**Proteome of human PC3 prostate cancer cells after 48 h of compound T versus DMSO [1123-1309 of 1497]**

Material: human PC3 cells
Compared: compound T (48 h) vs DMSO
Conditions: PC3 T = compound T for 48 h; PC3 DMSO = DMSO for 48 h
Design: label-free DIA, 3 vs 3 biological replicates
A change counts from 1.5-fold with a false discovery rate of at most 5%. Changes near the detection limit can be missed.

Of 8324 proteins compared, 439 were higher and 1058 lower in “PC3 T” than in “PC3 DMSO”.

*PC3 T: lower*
SAMD1 (Sterile alpha motif domain-containing protein 1) [Q6SPF0] — 1.8x, 3/3 agree
MTMR4 (Phosphatidylinositol-3,5-bisphosphate 3-phosphatase MTMR4) [Q9NYA4] — 1.8x, 3/3 agree
FBXO21 (F-box only protein 21) [O94952] — 1.8x, 3/3 agree
PXDN (Peroxidasin homolog) [Q92626] — 1.8x, 3/3 agree
GCH1 (GTP cyclohydrolase 1) [P30793] — 1.8x, 3/3 agree
AGRN (Agrin) [O00468] — 1.8x, 3/3 agree
ETV3 (ETS translocation variant 3) [P41162] — 1.8x, 2/2 agree
CHPT1 (Cholinephosphotransferase 1) [Q8WUD6] — 1.8x, 3/3 agree
AMOTL2 (Angiomotin-like protein 2) [Q9Y2J4] — 1.8x, 3/3 agree
UBAP2 (Ubiquitin-associated protein 2) [Q5T6F2] — 1.8x, 3/3 agree
NAB1 (NGFI-A-binding protein 1) [Q13506] — 1.8x, 3/3 agree
CEP192 (Centrosomal protein of 192 kDa) [Q8TEP8] — 1.8x, 3/3 agree
LIN52 (Protein lin-52 homolog) [Q52LA3] — 1.8x, 2/2 agree
SLC19A1 (Reduced folate transporter) [P41440] — 1.8x, 3/3 agree
TDRP (Testis development-related protein) [Q86YL5] — 1.8x, 3/3 agree
TRIM11 (E3 ubiquitin-protein ligase TRIM11) [Q96F44] — 1.8x, 3/3 agree
NCOR2 (Nuclear receptor corepressor 2) [Q9Y618] — 1.8x, 3/3 agree
TUBGCP5 (Gamma-tubulin complex component 5) [Q96RT8] — 1.8x, 3/3 agree
SESTD1 (SEC14 domain and spectrin repeat-containing protein 1) [Q86VW0] — 1.8x, 3/3 agree
NCOA4 (Nuclear receptor coactivator 4) [Q13772] — 1.8x, 3/3 agree
C3orf38 (Uncharacterized protein C3orf38) [Q5JPI3] — 1.8x, 3/3 agree
JMJD4 (2-oxoglutarate and iron-dependent oxygenase JMJD4) [Q9H9V9] — 1.8x, 3/3 agree
PDK2 ([Pyruvate dehydrogenase (acetyl-transferring)] kinase isozyme 2, mitochondrial) [Q15119] — 1.8x, 3/3 agree
SLX9 (Ribosome biogenesis protein SLX9 homolog) [Q9NSI2] — 1.8x, 3/3 agree
SELENOO (Protein adenylyltransferase SelO, mitochondrial) [Q9BVL4] — 1.8x, 3/3 agree
LATS1 (Serine/threonine-protein kinase LATS1) [O95835] — 1.8x, 3/3 agree
FASTK (Fas-activated serine/threonine kinase) [Q14296] — 1.8x, 3/3 agree
ZNF552 (Zinc finger protein 552) [Q9H707] — 1.8x, 3/3 agree
POLD2 (DNA polymerase delta subunit 2) [P49005] — 1.8x, 3/3 agree
ECD (Protein ecdysoneless homolog) [O95905] — 1.8x, 3/3 agree
CASTOR2 (Cytosolic arginine sensor for mTORC1 subunit 2) [A6NHX0] — 1.8x, 3/3 agree
DSC2 (Desmocollin-2) [Q02487] — 1.8x, 3/3 agree
PIGN (GPI ethanolamine phosphate transferase 1) [O95427] — 1.8x, 3/3 agree
TCF7L2 (Transcription factor 7-like 2) [Q9NQB0] — 1.8x, 3/3 agree
BMPR2 (Bone morphogenetic protein receptor type-2) [Q13873] — 1.8x, 3/3 agree
ZNF644 (Zinc finger protein 644) [Q9H582] — 1.8x, 3/3 agree
ALKBH2 (DNA oxidative demethylase ALKBH2) [Q6NS38] — 1.7x, 3/3 agree
MYC (Myc proto-oncogene protein) [P01106] — 1.7x, 3/3 agree
TCHP (Trichoplein keratin filament-binding protein) [Q9BT92] — 1.7x, 3/3 agree
CENPM (Centromere protein M) [Q9NSP4] — 1.7x, 3/3 agree
ETV5 (ETS translocation variant 5) [P41161] — 1.7x, 3/3 agree
FBXO44 (F-box only protein 44) [Q9H4M3] — 1.7x, 3/3 agree
PKN1 (Serine/threonine-protein kinase N1) [Q16512] — 1.7x, 3/3 agree
STEEP1 (STING ER exit protein) [Q9H5V9] — 1.7x, 3/3 agree
FOXA1 (Hepatocyte nuclear factor 3-alpha) [P55317] — 1.7x, 3/3 agree
SEMA7A (Semaphorin-7A) [O75326] — 1.7x, 3/3 agree
NTHL1 (Endonuclease III-like protein 1) [P78549] — 1.7x, 3/3 agree
CENPX (Centromere protein X) [A8MT69] — 1.7x, 3/3 agree
NRDC (Nardilysin) [O43847] — 1.7x, 3/3 agree
INIP (SOSS complex subunit C) [Q9NRY2] — 1.7x, 3/3 agree
SPG11 (Spatacsin) [Q96JI7] — 1.7x, 3/3 agree
KDM3B (Lysine-specific demethylase 3B) [Q7LBC6] — 1.7x, 3/3 agree
COL13A1 (Collagen alpha-1(XIII) chain) [Q5TAT6] — 1.7x, 3/3 agree
ZNF711 (Zinc finger protein 711) [Q9Y462] — 1.7x, 2/2 agree
GEN1 (Flap endonuclease GEN homolog 1) [Q17RS7] — 1.7x, 3/3 agree
KCT2 (Keratinocyte-associated transmembrane protein 2) [Q8NC54] — 1.7x, 3/3 agree
PTCD1 (Pentatricopeptide repeat-containing protein 1, mitochondrial) [O75127] — 1.7x, 3/3 agree
INTS3 (Integrator complex subunit 3) [Q68E01] — 1.7x, 3/3 agree
SPTLC3 (Serine palmitoyltransferase 3) [Q9NUV7] — 1.7x, 3/3 agree
TRAFD1 (TRAF-type zinc finger domain-containing protein 1) [O14545] — 1.7x, 3/3 agree
FZD2 (Frizzled-2) [Q14332] — 1.7x, 3/3 agree
PPP2R5C (Serine/threonine-protein phosphatase 2A 56 kDa regulatory subunit gamma isoform) [Q13362] — 1.7x, 3/3 agree
LAMA5 (Laminin subunit alpha-5) [O15230] — 1.7x, 3/3 agree
CSDE1 (Cold shock domain-containing protein E1) [O75534] — 1.7x, 3/3 agree
PINX1 (PIN2/TERF1-interacting telomerase inhibitor 1) [Q96BK5] — 1.7x, 3/3 agree
GINS4 (DNA replication complex GINS protein SLD5) [Q9BRT9] — 1.7x, 3/3 agree
DPY19L4 (Probable C-mannosyltransferase DPY19L4) [Q7Z388] — 1.7x, 3/3 agree
PANK3 (Pantothenate kinase 3) [Q9H999] — 1.7x, 3/3 agree
CPD (Carboxypeptidase D) [O75976] — 1.7x, 3/3 agree
SLC5A3 (Sodium/myo-inositol cotransporter) [P53794] — 1.7x, 3/3 agree
DUSP11 (RNA/RNP complex-1-interacting phosphatase) [O75319] — 1.7x, 3/3 agree
P3H3 (Prolyl 3-hydroxylase 3) [Q8IVL6] — 1.7x, 3/3 agree
HSBP1 (Heat shock factor-binding protein 1) [O75506] — 1.7x, 3/3 agree
AAR2 (Protein AAR2 homolog) [Q9Y312] — 1.7x, 3/3 agree
TXLNA (Alpha-taxilin) [P40222] — 1.7x, 3/3 agree
KDM4A (Lysine-specific demethylase 4A) [O75164] — 1.7x, 3/3 agree
FKRP (Ribitol 5-phosphate transferase FKRP) [Q9H9S5] — 1.7x, 3/3 agree
DDX5 (Probable ATP-dependent RNA helicase DDX5) [P17844] — 1.7x, 3/3 agree
SLFN5 (Schlafen family member 5) [Q08AF3] — 1.7x, 3/3 agree
CENPU (Centromere protein U) [Q71F23] — 1.7x, 3/3 agree
ARHGAP39 (Rho GTPase-activating protein 39) [Q9C0H5] — 1.7x, 3/3 agree
OGFRL1 (Opioid growth factor receptor-like protein 1) [Q5TC84] — 1.7x, 3/3 agree
FOXP1 (Forkhead box protein P1) [Q9H334] — 1.7x, 3/3 agree
WDR54 (WD repeat-containing protein 54) [Q9H977] — 1.7x, 3/3 agree
TYSND1 (Peroxisomal leader peptide-processing protease) [Q2T9J0] — 1.7x, 3/3 agree
UCK1 (Uridine-cytidine kinase 1) [Q9HA47] — 1.7x, 3/3 agree
DENND2B (DENN domain-containing protein 2B) [P78524] — 1.7x, 3/3 agree
CEP135 (Centrosomal protein of 135 kDa) [Q66GS9] — 1.7x, 3/3 agree
RABIF (Guanine nucleotide exchange factor MSS4) [P47224] — 1.7x, 3/3 agree
CIP2A (Protein CIP2A) [Q8TCG1] — 1.7x, 3/3 agree
MAPKAPK2 (MAP kinase-activated protein kinase 2) [P49137] — 1.7x, 3/3 agree
PCNX3 (Pecanex-like protein 3) [Q9H6A9] — 1.7x, 3/3 agree
RNASEH2A (Ribonuclease H2 subunit A) [O75792] — 1.7x, 3/3 agree
TRPC4AP (Short transient receptor potential channel 4-associated protein) [Q8TEL6] — 1.7x, 3/3 agree
XPO6 (Exportin-6) [Q96QU8] — 1.7x, 3/3 agree
LZTR1 (Leucine-zipper-like transcriptional regulator 1) [Q8N653] — 1.7x, 3/3 agree
DTX3L (E3 ubiquitin-protein ligase DTX3L) [Q8TDB6] — 1.7x, 3/3 agree
PLCE1 (1-phosphatidylinositol 4,5-bisphosphate phosphodiesterase epsilon-1) [Q9P212] — 1.7x, 3/3 agree
UBE2L6 (Ubiquitin/ISG15-conjugating enzyme E2 L6) [O14933] — 1.7x, 3/3 agree
ZFAND3 (AN1-type zinc finger protein 3) [Q9H8U3] — 1.7x, 3/3 agree
VRK3 (Serine/threonine-protein kinase VRK3) [Q8IV63] — 1.7x, 3/3 agree
MMACHC (Cyanocobalamin reductase / alkylcobalamin dealkylase) [Q9Y4U1] — 1.7x, 3/3 agree
IL6ST (Interleukin-6 receptor subunit beta) [P40189] — 1.7x, 3/3 agree
ENY2 (Transcription and mRNA export factor ENY2) [Q9NPA8] — 1.7x, 3/3 agree
ZHX1 (Zinc fingers and homeoboxes protein 1) [Q9UKY1] — 1.7x, 3/3 agree
CLPX (ATP-dependent clpX-like chaperone, mitochondrial) [O76031] — 1.7x, 3/3 agree
EPHB4 (Ephrin type-B receptor 4) [P54760] — 1.7x, 3/3 agree
BTF3 (Transcription factor BTF3) [P20290] — 1.7x, 3/3 agree
SLC39A14 (Metal cation symporter ZIP14) [Q15043] — 1.7x, 3/3 agree
ZNF865 (Zinc finger protein 865) [P0CJ78] — 1.7x, 3/3 agree
RNF34 (E3 ubiquitin-protein ligase RNF34) [Q969K3] — 1.7x, 3/3 agree
CRCP (DNA-directed RNA polymerase III subunit RPC9) [O75575] — 1.7x, 3/3 agree
MAP3K11 (Mitogen-activated protein kinase kinase kinase 11) [Q16584] — 1.7x, 3/3 agree
CREBBP (CREB-binding protein) [Q92793] — 1.7x, 3/3 agree
MALSU1 (Mitochondrial assembly of ribosomal large subunit protein 1) [Q96EH3] — 1.7x, 3/3 agree
MSRB3 (Methionine-R-sulfoxide reductase B3) [Q8IXL7] — 1.7x, 3/3 agree
SLC25A29 (Mitochondrial basic amino acids transporter) [Q8N8R3] — 1.7x, 3/3 agree
CACUL1 (CDK2-associated and cullin domain-containing protein 1) [Q86Y37] — 1.7x, 3/3 agree
ISCA1 (Iron-sulfur cluster assembly 1 homolog, mitochondrial) [Q9BUE6] — 1.7x, 3/3 agree
STARD4 (StAR-related lipid transfer protein 4) [Q96DR4] — 1.7x, 3/3 agree
ARNT (Aryl hydrocarbon receptor nuclear translocator) [P27540] — 1.7x, 3/3 agree
STARD7 (StAR-related lipid transfer protein 7, mitochondrial) [Q9NQZ5] — 1.7x, 3/3 agree
C9orf78 (Splicing factor C9orf78) [Q9NZ63] — 1.7x, 3/3 agree
NOSIP (Nitric oxide synthase-interacting protein) [Q9Y314] — 1.7x, 3/3 agree
DHX40 (Probable ATP-dependent RNA helicase DHX40) [Q8IX18] — 1.7x, 3/3 agree
MRPL52 (Large ribosomal subunit protein mL52) [Q86TS9] — 1.7x, 3/3 agree
FRMD4A (FERM domain-containing protein 4A) [Q9P2Q2] — 1.7x, 3/3 agree
URGCP (Up-regulator of cell proliferation) [Q8TCY9] — 1.7x, 3/3 agree
TNRC6A (Trinucleotide repeat-containing gene 6A protein) [Q8NDV7] — 1.7x, 3/3 agree
LIN9 (Protein lin-9 homolog) [Q5TKA1] — 1.7x, 3/3 agree
AASDH (Beta-alanine-activating enzyme) [Q4L235] — 1.7x, 3/3 agree
SDCCAG8 (Serologically defined colon cancer antigen 8) [Q86SQ7] — 1.7x, 2/2 agree
ATRX (Transcriptional regulator ATRX) [P46100] — 1.7x, 3/3 agree
SPOP (Speckle-type POZ protein) [O43791] — 1.7x, 3/3 agree
RLIG1 (RNA ligase 1) [Q8N999] — 1.7x, 3/3 agree
TENT2 (Poly(A) RNA polymerase GLD2) [Q6PIY7] — 1.7x, 3/3 agree
PLEKHA8 (Pleckstrin homology domain-containing family A member 8) [Q96JA3] — 1.7x, 3/3 agree
LOXL2 (Lysyl oxidase homolog 2) [Q9Y4K0] — 1.7x, 3/3 agree
FLCN (Folliculin) [Q8NFG4] — 1.7x, 3/3 agree
MED29 (Mediator of RNA polymerase II transcription subunit 29) [Q9NX70] — 1.7x, 3/3 agree
MAPK14 (Mitogen-activated protein kinase 14) [Q16539] — 1.7x, 3/3 agree
FZD6 (Frizzled-6) [O60353] — 1.7x, 3/3 agree
ZNF593 (Zinc finger protein 593) [O00488] — 1.6x, 3/3 agree
DNAJC25 (DnaJ homolog subfamily C member 25) [Q9H1X3] — 1.6x, 3/3 agree
UBR7 (Putative E3 ubiquitin-protein ligase UBR7) [Q8N806] — 1.6x, 3/3 agree
UNC119B (Protein unc-119 homolog B) [A6NIH7] — 1.6x, 3/3 agree
MOSPD3 (Motile sperm domain-containing protein 3) [O75425] — 1.6x, 2/2 agree
APOE (Apolipoprotein E) [P02649] — 1.6x, 3/3 agree
ALAS1 (5-aminolevulinate synthase, non-specific, mitochondrial) [P13196] — 1.6x, 3/3 agree
UACA (Uveal autoantigen with coiled-coil domains and ankyrin repeats) [Q9BZF9] — 1.6x, 3/3 agree
SHROOM1 (Protein Shroom1) [Q2M3G4] — 1.6x, 3/3 agree
ICE1 (Little elongation complex subunit 1) [Q9Y2F5] — 1.6x, 3/3 agree
MCFD2 (Multiple coagulation factor deficiency protein 2) [Q8NI22] — 1.6x, 3/3 agree
E2F4 (Transcription factor E2F4) [Q16254] — 1.6x, 3/3 agree
MITF (Microphthalmia-associated transcription factor) [O75030] — 1.6x, 3/3 agree
CHCHD1 (Small ribosomal subunit protein mS37) [Q96BP2] — 1.6x, 3/3 agree
C1orf174 (UPF0688 protein C1orf174) [Q8IYL3] — 1.6x, 3/3 agree
MRPS30 (Large ribosomal subunit protein mL65) [Q9NP92] — 1.6x, 3/3 agree
LIG1 (DNA ligase 1) [P18858] — 1.6x, 3/3 agree
CEP250 (Centrosome-associated protein CEP250) [Q9BV73] — 1.6x, 3/3 agree
SPATS2 (Spermatogenesis-associated serine-rich protein 2) [Q86XZ4] — 1.6x, 3/3 agree
DROSHA (Ribonuclease 3) [Q9NRR4] — 1.6x, 3/3 agree
ALG13 (UDP-N-acetylglucosamine transferase subunit ALG13) [Q9NP73] — 1.6x, 3/3 agree
E2F3 (Transcription factor E2F3) [O00716] — 1.6x, 3/3 agree
MRNIP (MRN complex-interacting protein) [Q6NTE8] — 1.6x, 3/3 agree
FAM161A (Protein FAM161A) [Q3B820] — 1.6x, 3/3 agree
CDKAL1 (Threonylcarbamoyladenosine tRNA methylthiotransferase) [Q5VV42] — 1.6x, 3/3 agree
CTDSPL2 (CTD small phosphatase-like protein 2) [Q05D32] — 1.6x, 3/3 agree
SUPT7L (STAGA complex 65 subunit gamma) [O94864] — 1.6x, 3/3 agree
MLF2 (Myeloid leukemia factor 2) [Q15773] — 1.6x, 3/3 agree
GNA12 (Guanine nucleotide-binding protein subunit alpha-12) [Q03113] — 1.6x, 3/3 agree
GOLM1 (Golgi membrane protein 1) [Q8NBJ4] — 1.6x, 3/3 agree
METTL2B (tRNA N(3)-cytidine methyltransferase METTL2B) [Q6P1Q9] — 1.6x, 3/3 agree
GPBP1 (Vasculin) [Q86WP2] — 1.6x, 2/2 agree
ZFYVE26 (Zinc finger FYVE domain-containing protein 26) [Q68DK2] — 1.6x, 3/3 agree
SMYD4 (Protein-lysine N-methyltransferase SMYD4) [Q8IYR2] — 1.6x, 3/3 agree
MSH6 (DNA mismatch repair protein Msh6) [P52701] — 1.6x, 3/3 agree
SHPRH (E3 ubiquitin-protein ligase SHPRH) [Q149N8] — 1.6x, 3/3 agree
UBL7 (Ubiquitin-like protein 7) [Q96S82] — 1.6x, 3/3 agree
ATOX1 (Copper transport protein ATOX1) [O00244] — 1.6x, 3/3 agree
DSEL (Dermatan-sulfate epimerase-like protein) [Q8IZU8] — 1.6x, 3/3 agree
RNASEH1 (Ribonuclease H1) [O60930] — 1.6x, 3/3 agree
RBM23 (Probable RNA-binding protein 23) [Q86U06] — 1.6x, 3/3 agree
DUS1L (tRNA-dihydrouridine(16/17) synthase [NAD(P)(+)]-like) [Q6P1R4] — 1.6x, 3/3 agree
MPP1 (55 kDa erythrocyte membrane protein) [Q00013] — 1.6x, 3/3 agree
LARP4 (La-related protein 4) [Q71RC2] — 1.6x, 3/3 agree
NDUFS1 (NADH-ubiquinone oxidoreductase 75 kDa subunit, mitochondrial) [P28331] — 1.6x, 3/3 agree